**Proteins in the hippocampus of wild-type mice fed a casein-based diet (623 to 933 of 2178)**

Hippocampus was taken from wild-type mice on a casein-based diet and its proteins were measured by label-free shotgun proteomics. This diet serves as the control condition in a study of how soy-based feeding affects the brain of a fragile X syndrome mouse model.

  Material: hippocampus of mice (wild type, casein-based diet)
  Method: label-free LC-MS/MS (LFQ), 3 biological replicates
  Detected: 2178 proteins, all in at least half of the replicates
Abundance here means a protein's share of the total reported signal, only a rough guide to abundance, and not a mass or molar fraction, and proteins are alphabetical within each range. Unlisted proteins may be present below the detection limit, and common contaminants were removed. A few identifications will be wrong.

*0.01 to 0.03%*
  Abi1
  Acaa2
  Acadl
  Acat2
  Acot13
  Acsbg1
  Acsl6
  Actr3b
  Adam22
  Add3
  Adh5
  Afg3l2
  Ahcy
  Ahsa1
  Ak3
  Ak4
  Alcam
  Aldh7a1
  Ank3
  Anks1b
  Anxa7
  Ap1b1
  Ap2s1
  Ap3b2
  App
  Aqp4
  Arf5
  Arfgap1
  Arhgap1
  Arhgef2
  Arpc5
  Atcay
  Atl1
  Atp5mj
  Atp5mk
  Atp6v1f
  Atp8a1
  Auh
  Brk1
  Cacng8
  Cadm4
  Calb1
  Camk1d
  Camk2d
  Caskin1
  Cd47
  Cdk5
  Celf2
  Cenpv
  Chchd6
  Clasp2
  Cndp2
  Cntnap1
  Coro2b
  Cox7c
  Cpe
  Crip2
  Crk
  Cryab
  Csnk2a1
  Csnk2b
  Ctnnd2
  Ctsb
  Ctsd
  Dars1
  Ddb1
  Ddt
  Ddx1
  Ddx39b/Ddx39a
  Dhx9
  Diras2
  Dlg3
  Dmtn
  Dnaja1
  Dpp10
  Dusp3
  Dync1i1
  Dync1li1
  Dynll1
  Dynlrb1
  Eef1b
  Elavl1
  Elob
  Eloc
  Ensa
  Eps15l1
  Erc2
  Ermn
  Esd
  Etfb
  Ezr
  Fbxo2
  Fbxo41
  Flot1
  Flot2
  Fus
  Gabra1
  Gad1
  Gad2
  Ganab
  Gdap1
  Gdap1l1
  Ggt7
  Git1
  Gja1
  Glod4
  Gnas
  Gng12
  Gng3
  Gng7
  Gphn
  Gpr158
  Grb2
  Gria1
  Grin1
  Grin2b
  Grm3
  Gsk3b
  Gsto1
  H2aj
  H2bu2/H2bc26/H2bc21
  Hadhb
  Hdhd2
  Hnrnpa0
  Hnrnph1
  Hnrnpul2
  Hpcal4
  Hprt1
  Hspa2
  Itpka
  Ivd
  Khsrp
  Kiaa0513
  Kiaa1671
  Kif21a
  Kif2a
  Klc1
  L1cam
  Lancl1
  Lancl2
  Lap3
  Lmnb1
  Lonp1
  Lrp1
  Lypla2
  Macf1
  Macroh2a1
  Map1lc3a
  Map2k4
  Mapre2
  Mgll
  Mthfd1
  Myl12b
  Myo18a
  Nap1l1
  Naxe
  Nbea
  Ncam2
  Ndrg1
  Ndrg3
  Ndufa13
  Ndufa3
  Ndufa5
  Ndufa6
  Ndufb11
  Ndufb5
  Ndufb8
  Ndufb9
  Ndufc2
  Ndufs4
  Ndufs5
  Ndufs7
  Necap1
  Nipsnap2
  Nme2
  Nono
  Nptx1
  Nptxr
  Nrxn1
  Nrxn3
  Nsfl1c
  Nudt3
  Ogt
  Ola1
  P4hb
  Pafah1b1
  Pcbp2
  Pccb
  Pcp4
  Pcsk1n
  Pde2a
  Pgp
  Phpt1
  Pi4ka
  Pin1
  Pip4k2b
  Ppib
  Ppm1e
  Ppp1r7
  Ppp5c
  Prkar2a
  Prnp
  Prps1
  Psip1
  Psma2
  Psma3
  Psma4
  Psma5
  Psma7
  Psmb1
  Psmb5
  Psmb6
  Psmc5
  Psmd2
  Ptk2b
  Ptma
  Ptms
  Ptpa
  Ptprs
  Pygm
  Rab1b
  Rab35
  Rab5a
  Rabep1
  Rad23b
  Ranbp1
  Rap2b
  Rasal1
  Rbmxl1
  Reep5
  Rgs7
  Rida
  Rogdi
  Rpl10/Rpl10l
  Rpl10a
  Rpl11
  Rpl12
  Rpl15
  Rpl18
  Rpl21
  Rpl23
  Rpl24
  Rpl26
  Rpl28
  Rpl30
  Rpl32
  Rpl5
  Rpl7a
  Rplp0
  Rpn1
  Rps10
  Rps11
  Rps12
  Rps13
  Rps14
  Rps19
  Rps2
  Rps25
  Rps3
  Rps4x
  Rps6
  Rps7
  Rps9
  S100b
  Samm50
  Sars1
  Scamp5
  Septin9
  Sfxn1
  Sgip1
  Shank1
  Shank2
  Slc32a1
  Slc4a10
  Slc4a4
  Slc6a17
  Slc8a1
  Snap47
  Snx12
  Spr
  Stx12
  Sugt1
  Syncrip
  Tardbp
  Tf
  Timm10
  Timm44
  Tln2
  Tmsb10
  Tom1l2
  Tpp2
  Trim2
  Tspan2
  Tspan7
  Ttyh1
  Ubqln2
  Ugp2
  Vapb
  Vcan
  Vcl
  Wdr37

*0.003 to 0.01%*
  Arl8a
  Cox7b
  Eif4g3
  Ndufv3
  Pacs1
  Rpl14
  Rplp1
  Snx3
  Txnl1
  Ube2m